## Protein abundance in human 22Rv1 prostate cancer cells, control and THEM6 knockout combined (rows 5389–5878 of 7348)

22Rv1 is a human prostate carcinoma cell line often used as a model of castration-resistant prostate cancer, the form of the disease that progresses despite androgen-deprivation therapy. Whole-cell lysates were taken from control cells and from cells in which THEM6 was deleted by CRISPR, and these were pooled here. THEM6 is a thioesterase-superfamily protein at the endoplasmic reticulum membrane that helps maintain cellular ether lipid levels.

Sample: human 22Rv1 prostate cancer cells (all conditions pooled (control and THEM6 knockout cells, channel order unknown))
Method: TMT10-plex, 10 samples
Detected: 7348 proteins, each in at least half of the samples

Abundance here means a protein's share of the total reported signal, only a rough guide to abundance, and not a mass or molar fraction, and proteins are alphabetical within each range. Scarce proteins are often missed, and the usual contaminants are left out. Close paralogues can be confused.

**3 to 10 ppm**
ACOT1
ACSS2
ACTR10
AFF3
AGGF1
AGTRAP
ALAD
ALG12
ALKBH2
AMBRA1
AMMECR1
AMOT
ANKRD12
AP5Z1
API5
APOD
ARHGAP29
ARHGAP39
ARHGEF26
ARHGEF37
ARHGEF5
ARID5B
ARL5B
ARMC9
ARMCX5
ARMH3
ASB6
ASF1A
ASF1B
ATG13
ATG9A
ATP1A2
B4GAT1
BANP
BCL2L12
BDH1
BDH2
BET1
BICD1
BID
BLOC1S1
BLOC1S5
BLTP2
BRAF
BRD9
BRPF1
BTBD2
C14orf119
C15orf40
C1GALT1C1
C1orf174
C3orf38
C5orf22
C6orf132
C9orf40
CADPS2
CAMK1
CASKIN2
CBARP
CBFB
CCNB2
CCND1
CCNH
CCNK
CCNYL1
CD99
CDC123
CDC42EP4
CDC45
CDCA5
CENPM
CENPQ
CEP104
CEP128
CES3
CFAP418
CHAC2/KIF20A
CHCHD2/CHCHD2P9
CHD3
CHD5
CHML
CHPF
CLASP2
CLDND1
CLK3
CLSPN
CLUAP1
COMMD10
COQ10B
COX10
CRYBG1
CSNK1G1
CTDSPL
CYFIP1
DCAF10
DCBLD2
DEPTOR
DGAT1
DGKE
DLG1
DMAC2L
DNAJB6
DNAL1
DNMBP
DOCK11
DVL3
DYNC2I2
EEF2KMT/FAM86B1/FAM86B2
EEPD1
EFCAB14
EFR3A
EIF4G1
EIF4H
ELF2
ELK1
ENOSF1
ENPP4
ENTPD2
EPN1
ERICH1
ESPL1
ETV6
EVPL
EXD2
FAM110A
FAM120C
FAM76B
FANCA
FBRS
FBXL16
FBXO3
FBXO5
FBXO6
FEZ2
FGD5
FIP1L1
FKBP1A
FOXJ2
FOXO3/FOXO6/FOXO1
FPGT/TNNI3K
FRS2
FUT8
FZD1/FZD7
G3BP2
GALM
GALNT4
GAS8
GCA
GCHFR
GDAP1
GDAP2
GEMIN7
GEMIN8
GFER
GFOD1
GFOD2
GID4
GLS2
GLT8D1
GMEB1
GPANK1
GPC4
GPS2
GPT
GPX1
GSKIP
GTF2A2
GZF1
HAUS8
HCFC2
HDAC10
HEXIM2
HMBOX1
HMGN3
HMGXB4
HPGD
HPS6
HRAS
HSBP1
HYI
IFNGR1
IFT20
IFT43
IFT88
IMPACT
ING1
ING2/TMCO5A
IQCE
IRF6
ISG20
ITPKB
JADE2
KANK1
KBTBD7
KCTD1
KDM3A
KDM4C
KIAA0586
KIAA0753
KIAA0930
KIF1B
KLF10
KMT5B
LBH
LGALS4
LIN7A
LPL
LRCH1
LRRC20
LRRC8E
LRRFIP2
MACIR
MAD2L1BP
MAFG
MALT1
MAML1
MAN2C1
MAP3K2
MAP3K6
MAPK1IP1L
MAPK7
MARVELD3
MAST3
MAU2
MAVS
MBNL1
MCF2L
MED10
MED15
MED29
MEIOC
MEN1
METAP2
METTL15
METTL6
MFSD5
MGST2
MIER1
MLLT1
MLST8
MOB2
MOCS2
MPP2
MRFAP1L2
MRGBP
MRI1
MRNIP
MRPS14
MSL3
MSTO1
MTHFD2L
MTIF3
MTX3
NAA40
NAB1
NAPEPLD
NCEH1
NCR3LG1
NDUFS5
NECTIN4
NEK7
NEURL4
NFIA
NKAP
NOTCH1
NRDE2
NRM
NSMAF
NUFIP1
NUMBL
OCC1
ODF2
ORAI1
ORC3
OVCA2
P3H1
PABPN1
PAK1
PARP12
PARP14
PARP2
PARP9
PCIF1
PDE4D
PDE6D
PDE8A
PDLIM2
PEF1
PGAP6
PGM5
PIAS3
PIGK
PLD2
PLEC
PLEKHJ1
PLGRKT
PMM1
PNMA8A
PNPLA8
POC1A
PODXL
POFUT1
POLE2
POLI
POLR3E
POMGNT1
POMGNT2
POMT2
POP4
POU2F1
PPP1R15B
PPP2R3B
PPP2R5C
PRKAR1B
PROM2
PRR14
PRR15L
PSMD4
PSMG3
PTPDC1
PTPN3
PTTG1/PTTG2
PWWP2B
PXK
RAB11FIP3
RAB3IP
RAB9A
RAB9B
RABIF
RAC1
RAD1
RAD54B
RAD54L2
RAP2A
RAP2B
RAPGEF1
RASAL2
RASEF
RASSF1
RBIS
RBM10
RBPJ
RC3H1
RECQL5
REEP3
REEP6
REL
REV3L
RHOA
RIC8B
RIN1
RLIM
RMI2
RNASEH1
RNF185
RNF2
RPGRIP1L
RPS6KB2
RUSF1
SAMD4B
SASH1
SCLY
SCRN2
SDC1
SELENOI
SFT2D2
SGK3
SHKBP1
SHQ1
SHROOM2
SKP2
SLC17A5
SLC20A2
SLC25A15
SLC25A35
SLC25A44
SLC29A2
SLC35F6
SLC39A14
SLC44A1
SLFN5
SMAD5
SMIM20
SMPD1
SNAP47
SNAPC4
SNCG
SNIP1
SNX25
SNX4
SPAG1
SPATS2L
SPG21
SPHK1
SPRYD7
SREBF2
SSU72
STAT5B
STIM2
STK17A
SUMF1
SUPT4H1
SYK
SYNGR1
SYVN1
TAB2
TAF11
TAPT1
TARS3
TBC1D30
TBCK
TC2N
TCF3
TCHH
TEDC2
TFEB
TFPT
TGFBRAP1
THEM4
THTPA
TMEM126B
TMEM160
TMEM165
TMEM238
TMEM67
TNKS/TNKS2
TOB1
TOB2
TOR1AIP1
TP53BP2
TPCN1
TRAF6
TRIM27
TRIM32
TRIO
TSEN54
TSPAN14
TSR2
TTC3
TTC33
TTC39B
TTC9
TTK
TUBB6
TULP3
TUT7
TXNL4A
UBL7
UBQLN1
UNC119
USP20
USP37
USP43
UTP23
VAMP4
VPS13B
WASHC2A
WDR45
WDR47
WDR62
WLS
WRAP53
XDH
XRCC4
YIPF1
YIPF3
YJU2B
YOD1
ZBTB16
ZBTB2
ZCCHC17
ZCCHC3
ZER1
ZFAND3
ZFYVE19
ZNF106
ZNF131
ZNF205
ZNF277
ZNF280D
ZNF397
ZNF462
ZNF486
ZNF646
ZNF687
ZNF787
ZNRF2
ZSCAN18
ZXDC
ZZZ3